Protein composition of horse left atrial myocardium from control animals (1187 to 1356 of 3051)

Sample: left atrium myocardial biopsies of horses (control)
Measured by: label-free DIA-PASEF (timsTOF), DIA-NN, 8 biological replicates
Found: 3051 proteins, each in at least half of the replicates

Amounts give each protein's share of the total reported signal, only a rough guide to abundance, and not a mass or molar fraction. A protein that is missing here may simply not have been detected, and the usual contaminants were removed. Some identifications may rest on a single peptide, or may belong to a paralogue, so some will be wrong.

{"rank": 1187, "gene": "TXNL1", "accession": "A0A3Q2GX96", "protein name": "Isoform of F6WYZ3, Thioredoxin like 1", "share (ppm)": 79}
{"rank": 1188, "gene": "SARS1", "accession": "F7BTP3", "protein name": "Isoform of A0A3Q2GVC4, serine--tRNA ligase", "share (ppm)": 79}
{"rank": 1189, "gene": "A0A3Q2HLK6", "accession": "A0A3Q2HLK6", "protein name": "Acyl-CoA thioesterase 6", "share (ppm)": 79}
{"rank": 1190, "gene": "ISCA2", "accession": "F6PVQ2", "protein name": "Isoform of A0A3Q2GX06, Iron-sulfur cluster assembly 2", "share (ppm)": 79}
{"rank": 1191, "gene": "MAPK15", "accession": "A0A3Q2IL83", "protein name": "Isoform of A0A9L0RBT6, mitogen-activated protein kinase", "share (ppm)": 79}
{"rank": 1192, "gene": "PSMD8", "accession": "F6UMB8", "protein name": "26S proteasome non-ATPase regulatory subunit 8", "share (ppm)": 79}
{"rank": 1193, "gene": "FARSB", "accession": "F6URU4", "protein name": "Phenylalanine--tRNA ligase beta subunit", "share (ppm)": 79}
{"rank": 1194, "gene": "SDR39U1", "accession": "F6V239", "protein name": "Isoform of A0A9L0S8Y2, Short chain dehydrogenase/reductase family 39U member 1", "share (ppm)": 79}
{"rank": 1195, "gene": "HMBS", "accession": "A0A3Q2H506", "protein name": "Isoform of A0A3Q2H2I1, hydroxymethylbilane synthase", "share (ppm)": 79}
{"rank": 1196, "gene": "CYB5R3", "accession": "A0A9L0RVL2", "protein name": "Isoform of A0A9L0SKQ3, Cytochrome b5 reductase 3", "share (ppm)": 79}
{"rank": 1197, "gene": "LMCD1", "accession": "A0A9L0SPP5", "protein name": "LIM and cysteine rich domains 1", "share (ppm)": 78}
{"rank": 1198, "gene": "ARPC1B", "accession": "A0A3Q2I591", "protein name": "Isoform of A0A3Q2HCF8, Actin related protein 2/3 complex subunit 1B", "share (ppm)": 78}
{"rank": 1199, "gene": "TJP1", "accession": "F6VAF4", "protein name": "Isoform of A0A3Q2HI47, Tight junction protein 1", "share (ppm)": 78}
{"rank": 1200, "gene": "EHD1", "accession": "F6U2W9", "protein name": "EH domain containing 1", "share (ppm)": 78}
{"rank": 1201, "gene": "NUDT16", "accession": "A0A9L0RQ57", "protein name": "Isoform of A0A9L0TS77, Nudix hydrolase 16", "share (ppm)": 78}
{"rank": 1202, "gene": "TAF15", "accession": "A0A9L0RGU2", "protein name": "Isoform of F7DSE1, TATA-box binding protein associated factor 15", "share (ppm)": 78}
{"rank": 1203, "gene": "PRMT5", "accession": "A0A9L0R0C4", "protein name": "Protein arginine methyltransferase 5", "share (ppm)": 78}
{"rank": 1204, "gene": "ALDH1A3", "accession": "A0A3Q2IDL1", "protein name": "Isoform of A0A9L0SS01, Aldehyde dehydrogenase 1 family member A3", "share (ppm)": 78}
{"rank": 1205, "gene": "PSMA2", "accession": "F6TCI4", "protein name": "Proteasome subunit alpha type", "share (ppm)": 78}
{"rank": 1206, "gene": "SLC8A1", "accession": "A0A9L0RX68", "protein name": "Solute carrier family 8 member A1", "share (ppm)": 78}
{"rank": 1207, "gene": "PNPT1", "accession": "A0A9L0RGT7", "protein name": "Isoform of F6TCK1, Polyribonucleotide nucleotidyltransferase 1", "share (ppm)": 77}
{"rank": 1208, "gene": "RCN1", "accession": "A0A5F5PIC6", "protein name": "Reticulocalbin 1", "share (ppm)": 77}
{"rank": 1209, "gene": "ABHD14B", "accession": "F7BK45", "protein name": "Isoform of A0A9L0TRM9, Abhydrolase domain containing 14B", "share (ppm)": 77}
{"rank": 1210, "gene": "KRT2", "accession": "F6SHJ8", "protein name": "Isoform of F7BP93, IF rod domain-containing protein", "share (ppm)": 77}
{"rank": 1211, "gene": "THOP1", "accession": "A0A9L0TP23", "protein name": "Isoform of A0A9L0S214, Thimet oligopeptidase 1", "share (ppm)": 76}
{"rank": 1212, "gene": "PPM1F", "accession": "F6XCC6", "protein name": "Protein phosphatase, Mg2+/Mn2+ dependent 1F", "share (ppm)": 76}
{"rank": 1213, "gene": "ISYNA1", "accession": "A0A5F5PYB8", "protein name": "Isoform of H9H004, Inositol-3-phosphate synthase 1", "share (ppm)": 76}
{"rank": 1214, "gene": "TMEM205", "accession": "A0A9L0TBL4", "protein name": "Isoform of F7CLB0, Transmembrane protein 205", "share (ppm)": 76}
{"rank": 1215, "gene": "CSE1L", "accession": "A0A5F5PFA0", "protein name": "Isoform of A0A9L0TK79, Exportin-2", "share (ppm)": 76}
{"rank": 1216, "gene": "CLU", "accession": "Q29482", "protein name": "Clusterin", "share (ppm)": 76}
{"rank": 1217, "gene": "DBT", "accession": "A0A3Q2I278", "protein name": "Dihydrolipoamide acetyltransferase component of pyruvate dehydrogenase complex", "share (ppm)": 75}
{"rank": 1218, "gene": "GLB1", "accession": "A0A3Q2ID54", "protein name": "Beta-galactosidase", "share (ppm)": 75}
{"rank": 1219, "gene": "EIF3D", "accession": "F6VVG6", "protein name": "Eukaryotic translation initiation factor 3 subunit D", "share (ppm)": 75}
{"rank": 1220, "gene": "PPP1R14C", "accession": "A0A3Q2LDW3", "protein name": "Isoform of A0A9L0S131, Protein phosphatase 1 regulatory subunit 14", "share (ppm)": 75}
{"rank": 1221, "gene": "NMNAT3", "accession": "A0A9L0RJ69", "protein name": "Isoform of F6WRJ5, Nicotinamide nucleotide adenylyltransferase 3", "share (ppm)": 75}
{"rank": 1222, "gene": "COPS2", "accession": "A0A3Q2IB89", "protein name": "COP9 signalosome subunit 2", "share (ppm)": 74}
{"rank": 1223, "gene": "GNAS", "accession": "F6X8Y3", "protein name": "GNAS complex locus", "share (ppm)": 74}
{"rank": 1224, "gene": "HYOU1", "accession": "A0A9L0R567", "protein name": "Hypoxia up-regulated 1", "share (ppm)": 74}
{"rank": 1225, "gene": "GLUL", "accession": "A0A9L0SUV0", "protein name": "Glutamate-ammonia ligase", "share (ppm)": 74}
{"rank": 1226, "gene": "GRSF1", "accession": "A0A3Q2I6C7", "protein name": "Isoform of F6YQT2, G-rich RNA sequence binding factor 1", "share (ppm)": 74}
{"rank": 1227, "gene": "A0A3Q2I854", "accession": "A0A3Q2I854", "protein name": "IF rod domain-containing protein", "share (ppm)": 74}
{"rank": 1228, "gene": "DSP", "accession": "A0A9L0TDD3", "protein name": "Isoform of F6ZV64, Desmoplakin", "share (ppm)": 74}
{"rank": 1229, "gene": "ACOT11", "accession": "A0A3Q2I2F7", "protein name": "Isoform of A0A9L0RJ38, Acyl-CoA thioesterase 11", "share (ppm)": 74}
{"rank": 1230, "gene": "PACSIN3", "accession": "A0A9L0SS49", "protein name": "Protein kinase C and casein kinase substrate in neurons 3", "share (ppm)": 74}
{"rank": 1231, "gene": "TMX3", "accession": "A0A9L0R4N8", "protein name": "Isoform of A0A9L0RXC6, Thioredoxin related transmembrane protein 3", "share (ppm)": 74}
{"rank": 1232, "gene": "NUDCD2", "accession": "A0A9L0RYB8", "protein name": "Isoform of F7B1E3, NudC domain containing 2", "share (ppm)": 74}
{"rank": 1233, "gene": "PALM2AKAP2", "accession": "A0A5F5PXH7", "protein name": "PALM2 and AKAP2 fusion", "share (ppm)": 74}
{"rank": 1234, "gene": "PPP1R7", "accession": "A0A9L0S2D6", "protein name": "Isoform of A0A9L0T576, Protein phosphatase 1 regulatory subunit 7", "share (ppm)": 74}
{"rank": 1235, "gene": "ERAP1", "accession": "A0A5F5PMS8", "protein name": "Isoform of A0A9L0QXU6, Aminopeptidase", "share (ppm)": 74}
{"rank": 1236, "gene": "HSD17B12", "accession": "A0A5F5PMD5", "protein name": "Hydroxysteroid 17-beta dehydrogenase 12", "share (ppm)": 73}
{"rank": 1237, "gene": "ACOT9", "accession": "A0A9L0S5Q0", "protein name": "Acyl-CoA thioesterase 9", "share (ppm)": 73}
{"rank": 1238, "gene": "RPL31", "accession": "A0A5F5PPD6", "protein name": "Isoform of F6YC23, Large ribosomal subunit protein eL31", "share (ppm)": 73}
{"rank": 1239, "gene": "SERPIND1", "accession": "F7BM31", "protein name": "Serpin family D member 1", "share (ppm)": 73}
{"rank": 1240, "gene": "FDX1", "accession": "A0A9L0TBA0", "protein name": "Ferredoxin 1", "share (ppm)": 73}
{"rank": 1241, "gene": "PTER", "accession": "A0A3Q2GT70", "protein name": "Phosphotriesterase-related protein", "share (ppm)": 73}
{"rank": 1242, "gene": "TTLL12", "accession": "F6WRP1", "protein name": "Tubulin tyrosine ligase like 12", "share (ppm)": 73}
{"rank": 1243, "gene": "NAE1", "accession": "A0A9L0RPT4", "protein name": "NEDD8 activating enzyme E1 subunit 1", "share (ppm)": 73}
{"rank": 1244, "gene": "IGFBP3", "accession": "A0A9L0RH73", "protein name": "Insulin like growth factor binding protein 3", "share (ppm)": 73}
{"rank": 1245, "gene": "RPS13", "accession": "A0A9L0SKH3", "protein name": "Ribosomal protein S13", "share (ppm)": 73}
{"rank": 1246, "gene": "CPNE1", "accession": "A0A9L0T4L5", "protein name": "Copine 1", "share (ppm)": 73}
{"rank": 1247, "gene": "RYR2", "accession": "A0A9L0S3R0", "protein name": "Isoform of F6WYX2, Ryanodine receptor 2", "share (ppm)": 73}
{"rank": 1248, "gene": "GPS1", "accession": "A0A3Q2HVZ9", "protein name": "Isoform of F6PQG5, G protein pathway suppressor 1", "share (ppm)": 73}
{"rank": 1249, "gene": "RPL5", "accession": "A0A5K1VP18", "protein name": "Ribosomal protein L5", "share (ppm)": 73}
{"rank": 1250, "gene": "H2AZ2", "accession": "A0A3Q2HGB0", "protein name": "Isoform of A0A5F5PRD9, Histone H2A", "share (ppm)": 72}
{"rank": 1251, "gene": "NT5C1A", "accession": "A0A9L0S8Q7", "protein name": "5'-nucleotidase, cytosolic IA", "share (ppm)": 72}
{"rank": 1252, "gene": "ARL8B", "accession": "A0A9L0RTD4", "protein name": "Isoform of F6RIG2, ADP ribosylation factor like GTPase 8B", "share (ppm)": 72}
{"rank": 1253, "gene": "TMED10", "accession": "A0A9L0TEG8", "protein name": "Transmembrane p24 trafficking protein 10", "share (ppm)": 72}
{"rank": 1254, "gene": "DDX1", "accession": "A0A5F5PUY6", "protein name": "ATP-dependent RNA helicase", "share (ppm)": 72}
{"rank": 1255, "gene": "YBX3", "accession": "A0A3Q2HCJ9", "protein name": "Y-box binding protein 3", "share (ppm)": 72}
{"rank": 1256, "gene": "DHRS4", "accession": "A0A5F5PL32", "protein name": "Dehydrogenase/reductase SDR family member 4", "share (ppm)": 72}
{"rank": 1257, "gene": "SMTN", "accession": "A0A3Q2HW57", "protein name": "Isoform of A0A3Q2GY22, Smoothelin", "share (ppm)": 72}
{"rank": 1258, "gene": "PCP4L1", "accession": "A0A5F5PN01", "protein name": "Purkinje cell protein 4 like 1", "share (ppm)": 72}
{"rank": 1259, "gene": "S100P", "accession": "F6Z563", "protein name": "S100 calcium binding protein P", "share (ppm)": 71}
{"rank": 1260, "gene": "SPAG7", "accession": "A0A5F5PEJ5", "protein name": "Sperm associated antigen 7", "share (ppm)": 71}
{"rank": 1261, "gene": "VPS26A", "accession": "A0A9L0SRR5", "protein name": "Isoform of A0A9L0TPG2, Uncharacterized protein", "share (ppm)": 71}
{"rank": 1262, "gene": "SEPTIN10", "accession": "A0A9L0T5S2", "protein name": "Septin 10", "share (ppm)": 71}
{"rank": 1263, "gene": "NENF", "accession": "F7DSF7", "protein name": "Neudesin neurotrophic factor", "share (ppm)": 71}
{"rank": 1264, "gene": "OCIAD1", "accession": "A0A3Q2HHW4", "protein name": "OCIA domain containing 1", "share (ppm)": 71}
{"rank": 1265, "gene": "MFGE8", "accession": "A0A9L0SLM5", "protein name": "Isoform of F7B0S3, Milk fat globule EGF and factor V/VIII domain containing", "share (ppm)": 71}
{"rank": 1266, "gene": "GMDS", "accession": "A0A5F5PIR7", "protein name": "Isoform of A0A9L0RI63, GDP-mannose 4,6-dehydratase", "share (ppm)": 71}
{"rank": 1267, "gene": "GRB2", "accession": "A0A5F5PPE4", "protein name": "Growth factor receptor bound protein 2", "share (ppm)": 71}
{"rank": 1268, "gene": "A0A9L0T8X5", "accession": "A0A9L0T8X5", "protein name": "Small ribosomal subunit protein uS14", "share (ppm)": 71}
{"rank": 1269, "gene": "NIT1", "accession": "A0A3Q2I737", "protein name": "Nitrilase 1", "share (ppm)": 70}
{"rank": 1270, "gene": "MYLK3", "accession": "F6QXX1", "protein name": "Myosin light chain kinase 3", "share (ppm)": 70}
{"rank": 1271, "gene": "H6PD", "accession": "A0A3Q2L7I1", "protein name": "Isoform of A0A3Q2I1G0, Hexose-6-phosphate dehydrogenase/glucose 1-dehydrogenase", "share (ppm)": 70}
{"rank": 1272, "gene": "HDAC1", "accession": "A0A9L0TA60", "protein name": "Histone deacetylase 1", "share (ppm)": 70}
{"rank": 1273, "gene": "LCN2", "accession": "A0A3Q2HN87", "protein name": "Isoform of A0A9L0SLH9, Lipocalin 2", "share (ppm)": 70}
{"rank": 1274, "gene": "PRKAA2", "accession": "Q2LGF9", "protein name": "Isoform of A0A9L0RF40, 5'-AMP-activated protein kinase catalytic subunit alpha-2", "share (ppm)": 70}
{"rank": 1275, "gene": "GPT2", "accession": "A0A9L0SGH0", "protein name": "Glutamic--pyruvic transaminase 2", "share (ppm)": 69}
{"rank": 1276, "gene": "PAFAH1B2", "accession": "A0A9L0RNT8", "protein name": "Platelet activating factor acetylhydrolase 1b catalytic subunit 2", "share (ppm)": 69}
{"rank": 1277, "gene": "MAT2A", "accession": "F7CFY5", "protein name": "Isoform of A0A5F5PHL4, S-adenosylmethionine synthase", "share (ppm)": 69}
{"rank": 1278, "gene": "CARS2", "accession": "A0A5F5PF80", "protein name": "Isoform of A0A5F5PX68, cysteine--tRNA ligase", "share (ppm)": 69}
{"rank": 1279, "gene": "RPL18A", "accession": "A0A5F5PJG7", "protein name": "Isoform of F7CVP9, Large ribosomal subunit protein eL20", "share (ppm)": 69}
{"rank": 1280, "gene": "CHCHD7", "accession": "F6QTT0", "protein name": "Coiled-coil-helix-coiled-coil-helix domain containing 7", "share (ppm)": 69}
{"rank": 1281, "gene": "CHID1", "accession": "A0A3Q2I2N3", "protein name": "Isoform of A0A9L0RFS0, Chitinase domain containing 1", "share (ppm)": 69}
{"rank": 1282, "gene": "CDV3", "accession": "A0A3Q2H2J8", "protein name": "CDV3 homolog", "share (ppm)": 69}
{"rank": 1283, "gene": "ADSS2", "accession": "F7BBM5", "protein name": "Isoform of A0A3Q2KNI6, Adenylosuccinate synthetase isozyme 2", "share (ppm)": 69}
{"rank": 1284, "gene": "C7", "accession": "A0A3Q2GVH2", "protein name": "Isoform of A0A9L0TLN0, Complement C7", "share (ppm)": 69}
{"rank": 1285, "gene": "HNRNPAB", "accession": "A0A9L0SF78", "protein name": "Isoform of A0A9L0SWC0, Heteroous nuclear ribonucleoprotein A/B", "share (ppm)": 69}
{"rank": 1286, "gene": "PDIA6", "accession": "A0A5F5PFG7", "protein name": "Isoform of A0A9L0RAL3, Protein disulfide-isomerase A6", "share (ppm)": 69}
{"rank": 1287, "gene": "RANBP1", "accession": "A0A3Q2GZK6", "protein name": "RAN binding protein 1", "share (ppm)": 69}
{"rank": 1288, "gene": "NCL", "accession": "A0A9L0RT25", "protein name": "Isoform of F6X3K0, Nucleolin", "share (ppm)": 68}
{"rank": 1289, "gene": "CPT1B", "accession": "A0A5F5PWB0", "protein name": "Isoform of F6S972, carnitine O-palmitoyltransferase", "share (ppm)": 68}
{"rank": 1290, "gene": "GNB2", "accession": "A0A9L0RIL4", "protein name": "Isoform of F6WQ61, G protein subunit beta 2", "share (ppm)": 68}
{"rank": 1291, "gene": "RAB2A", "accession": "A0A9L0R1Y9", "protein name": "Isoform of A0A9L0T9H4, RAB2A, member RAS onco family", "share (ppm)": 68}
{"rank": 1292, "gene": "RPL10", "accession": "A0A5F5PGK9", "protein name": "Isoform of F7AYR2, Ribosomal protein L10", "share (ppm)": 68}
{"rank": 1293, "gene": "RDX", "accession": "A0A3Q2I4S3", "protein name": "Isoform of A0A5F5PUZ1, Radixin", "share (ppm)": 68}
{"rank": 1294, "gene": "OSTF1", "accession": "A0A3Q2HUF7", "protein name": "Isoform of F7BV78, Osteoclast stimulating factor 1", "share (ppm)": 68}
{"rank": 1295, "gene": "CACNA2D1", "accession": "A0A3Q2H0H3", "protein name": "Calcium voltage-gated channel auxiliary subunit alpha2delta 1", "share (ppm)": 68}
{"rank": 1296, "gene": "KCNH1", "accession": "A0A3Q2I208", "protein name": "Potassium voltage-gated channel subfamily H member 1", "share (ppm)": 68}
{"rank": 1297, "gene": "GMPS", "accession": "A0A9L0R6A1", "protein name": "Isoform of A0A9L0S3X9, Guanine monophosphate synthase", "share (ppm)": 68}
{"rank": 1298, "gene": "PSMD7", "accession": "A0A9L0RGE7", "protein name": "Isoform of F7C9D8, Proteasome 26S subunit, non-ATPase 7", "share (ppm)": 68}
{"rank": 1299, "gene": "CLIP1", "accession": "A0A3Q2HMD2", "protein name": "Isoform of A0A3Q2HLV0, CAP-Gly domain containing linker protein 1", "share (ppm)": 68}
{"rank": 1300, "gene": "RPS26", "accession": "F6YKH4", "protein name": "Isoform of F6YKH4, Ribosomal protein S26", "share (ppm)": 67}
{"rank": 1301, "gene": "SNRPB", "accession": "A0A3Q2GZ39", "protein name": "Isoform of A0A9L0RRE9, Small nuclear ribonucleoprotein-associated protein", "share (ppm)": 67}
{"rank": 1302, "gene": "SH3GLB2", "accession": "A0A5F5PU48", "protein name": "Isoform of A0A9L0RNE7, SH3 domain containing GRB2 like, endophilin B2", "share (ppm)": 67}
{"rank": 1303, "gene": "LOC100061598", "accession": "A0A3Q2H830", "protein name": "EF-hand domain-containing protein", "share (ppm)": 67}
{"rank": 1304, "gene": "HNRNPC", "accession": "A0A3Q2I630", "protein name": "Isoform of F6SNV2, Heterogeneous nuclear ribonucleoprotein C", "share (ppm)": 67}
{"rank": 1305, "gene": "PGM2L1", "accession": "A0A9L0RAB0", "protein name": "Isoform of A0A9L0RZS5, Phosphoglucomutase 2 like 1", "share (ppm)": 67}
{"rank": 1306, "gene": "S100B", "accession": "F6RF49", "protein name": "Protein S100", "share (ppm)": 67}
{"rank": 1307, "gene": "RPE", "accession": "A0A3Q2H7L7", "protein name": "Ribulose-phosphate 3-epimerase", "share (ppm)": 67}
{"rank": 1308, "gene": "C9", "accession": "P48770", "protein name": "Complement component C9", "share (ppm)": 67}
{"rank": 1309, "gene": "NDUFB11", "accession": "A0A9L0RT56", "protein name": "NADH:ubiquinone oxidoreductase subunit B11", "share (ppm)": 67}
{"rank": 1310, "gene": "GFER", "accession": "A0A3Q2GZW8", "protein name": "Sulfhydryl oxidase", "share (ppm)": 66}
{"rank": 1311, "gene": "RPS27L", "accession": "F6PMX5", "protein name": "40S ribosomal protein S27", "share (ppm)": 66}
{"rank": 1312, "gene": "COL6A3", "accession": "A0A3Q2GUU5", "protein name": "Isoform of A0A5F5PTP6, Collagen type VI alpha 3 chain", "share (ppm)": 66}
{"rank": 1313, "gene": "MTRF1L", "accession": "A0A9L0T7J4", "protein name": "Mitochondrial translation release factor 1 like", "share (ppm)": 66}
{"rank": 1314, "gene": "HNRNPUL1", "accession": "A0A9L0SFZ9", "protein name": "Isoform of F6X440, Heteroous nuclear ribonucleoprotein U like 1", "share (ppm)": 66}
{"rank": 1315, "gene": "GALK1", "accession": "F7DHW2", "protein name": "Galactokinase 1", "share (ppm)": 66}
{"rank": 1316, "gene": "APIP", "accession": "A0A3Q2LAZ8", "protein name": "Methylthioribulose-1-phosphate dehydratase", "share (ppm)": 66}
{"rank": 1317, "gene": "LIN7C", "accession": "A0A9L0R692", "protein name": "Lin-7 homolog C, crumbs cell polarity complex component", "share (ppm)": 66}
{"rank": 1318, "gene": "S100A12", "accession": "F6Z230", "protein name": "Protein S100", "share (ppm)": 66}
{"rank": 1319, "gene": "ITGA7", "accession": "F7BE10", "protein name": "Integrin subunit alpha 7", "share (ppm)": 66}
{"rank": 1320, "gene": "DDX55", "accession": "A0A5F5PVJ1", "protein name": "Isoform of A0A9L0T9R7, ATP-dependent RNA helicase", "share (ppm)": 66}
{"rank": 1321, "gene": "KRT10B", "accession": "F6SS14", "protein name": "IF rod domain-containing protein", "share (ppm)": 66}
{"rank": 1322, "gene": "SNRPD1", "accession": "F7CNE1", "protein name": "Small nuclear ribonucleoprotein Sm D1", "share (ppm)": 66}
{"rank": 1323, "gene": "NDUFA3", "accession": "A0A5F5PFK4", "protein name": "Isoform of A0A9L0T7H8, NADH dehydrogenase [ubiquinone] 1 alpha subcomplex subunit 3", "share (ppm)": 66}
{"rank": 1324, "gene": "FHOD3", "accession": "A0A3Q2GVK2", "protein name": "Isoform of A0A3Q2KY05, Formin homology 2 domain containing 3", "share (ppm)": 66}
{"rank": 1325, "gene": "SH3GLB1", "accession": "A0A3Q2GTP1", "protein name": "Isoform of F6YRF3, Endophilin-B1", "share (ppm)": 66}
{"rank": 1326, "gene": "PYGL", "accession": "A0A9L0TSV9", "protein name": "Glycogen phosphorylase L", "share (ppm)": 66}
{"rank": 1327, "gene": "DYNC1H1", "accession": "A0A9L0REI6", "protein name": "Isoform of A0A9L0TRH1, Dynein cytoplasmic 1 heavy chain 1", "share (ppm)": 65}
{"rank": 1328, "gene": "CPOX", "accession": "A0A9L0R251", "protein name": "Coproporphyrinogen oxidase", "share (ppm)": 65}
{"rank": 1329, "gene": "NAGK", "accession": "F7AGH6", "protein name": "Isoform of A0A3Q2HGK0, N-acetyl-D-glucosamine kinase", "share (ppm)": 65}
{"rank": 1330, "gene": "TMA7", "accession": "A0A5F5Q056", "protein name": "Translation machinery associated 7 homolog", "share (ppm)": 65}
{"rank": 1331, "gene": "CFD", "accession": "A0A3Q2LBP6", "protein name": "Complement factor D", "share (ppm)": 65}
{"rank": 1332, "gene": "ACSF3", "accession": "A0A9L0TSR1", "protein name": "Isoform of F7DM96, Acyl-CoA synthetase family member 3", "share (ppm)": 65}
{"rank": 1333, "gene": "CAP2", "accession": "A0A5F5PW32", "protein name": "Adenylyl cyclase-associated protein", "share (ppm)": 65}
{"rank": 1334, "gene": "CNN3", "accession": "A0A3Q2I3T1", "protein name": "Isoform of A0A9L0TSQ5, Calponin", "share (ppm)": 65}
{"rank": 1335, "gene": "UGDH", "accession": "A0A3Q2HZR9", "protein name": "UDP-glucose 6-dehydrogenase", "share (ppm)": 65}
{"rank": 1336, "gene": "DCTN6", "accession": "A0A9L0QZC5", "protein name": "Isoform of F6Z2T8, Dynactin subunit 6", "share (ppm)": 65}
{"rank": 1337, "gene": "XPNPEP3", "accession": "A0A3Q2HX88", "protein name": "Isoform of A0A3Q2LR63, X-prolyl aminopeptidase 3", "share (ppm)": 65}
{"rank": 1338, "gene": "SF3B3", "accession": "F7BGG8", "protein name": "Splicing factor 3b subunit 3", "share (ppm)": 65}
{"rank": 1339, "gene": "SERPINA6", "accession": "A0A9L0R6S7", "protein name": "Isoform of F7DRS2, Serpin family A member 6", "share (ppm)": 65}
{"rank": 1340, "gene": "AKAP12", "accession": "A0A3Q2H659", "protein name": "A-kinase anchoring protein 12", "share (ppm)": 65}
{"rank": 1341, "gene": "CFAP47", "accession": "A0A3Q2HFH2", "protein name": "Isoform of F6S808, Uncharacterized protein", "share (ppm)": 65}
{"rank": 1342, "gene": "FOXRED1", "accession": "A0A3Q2LCV3", "protein name": "Isoform of A0A9L0S4Z5, FAD dependent oxidoreductase domain containing 1", "share (ppm)": 65}
{"rank": 1343, "gene": "NEFH", "accession": "A0A3Q2HCV5", "protein name": "Isoform of A0A9L0T7X1, Neurofilament heavy chain", "share (ppm)": 65}
{"rank": 1344, "gene": "PCBD2", "accession": "A0A5F5PFP3", "protein name": "Isoform of A0A9L0T9K8, 4a-hydroxytetrahydrobiopterin dehydratase", "share (ppm)": 65}
{"rank": 1345, "gene": "CAVIN3", "accession": "F7DT73", "protein name": "Caveolae associated protein 3", "share (ppm)": 65}
{"rank": 1346, "gene": "MRPL21", "accession": "A0A3Q2GSK9", "protein name": "Mitochondrial ribosomal protein L21", "share (ppm)": 64}
{"rank": 1347, "gene": "NUDT14", "accession": "A0A9L0STN1", "protein name": "Isoform of F6XBX0, Nudix hydrolase 14", "share (ppm)": 64}
{"rank": 1348, "gene": "GLS2", "accession": "F6YR42", "protein name": "glutaminase", "share (ppm)": 64}
{"rank": 1349, "gene": "PNPO", "accession": "A0A9L0TTM4", "protein name": "Isoform of A0A9L0T9S0, Pyridoxamine 5'-phosphate oxidase", "share (ppm)": 64}
{"rank": 1350, "gene": "ACTL6A", "accession": "A0A9L0STN6", "protein name": "Isoform of F6ZMZ5, Actin like 6A", "share (ppm)": 64}
{"rank": 1351, "gene": "DTD1", "accession": "A0A3Q2HYQ6", "protein name": "Isoform of A0A9L0T132, D-aminoacyl-tRNA deacylase", "share (ppm)": 64}
{"rank": 1352, "gene": "LOC100061454", "accession": "A0A3Q2HC22", "protein name": "Isoform of A0A3Q2GWW8, Carbonyl reductase (NADPH)", "share (ppm)": 64}
{"rank": 1353, "gene": "RPIA", "accession": "F7BEL0", "protein name": "Isoform of A0A9L0SFL2, ribose-5-phosphate isomerase", "share (ppm)": 64}
{"rank": 1354, "gene": "CAV2", "accession": "Q2QLB1", "protein name": "Caveolin-2", "share (ppm)": 64}
{"rank": 1355, "gene": "MAN2B1", "accession": "A0A3Q2L4I6", "protein name": "Alpha-mannosidase", "share (ppm)": 64}
{"rank": 1356, "gene": "LZIC", "accession": "A0A9L0RZ36", "protein name": "Isoform of A0A9L0SDN4, Leucine zipper and CTNNBIP1 domain containing", "share (ppm)": 64}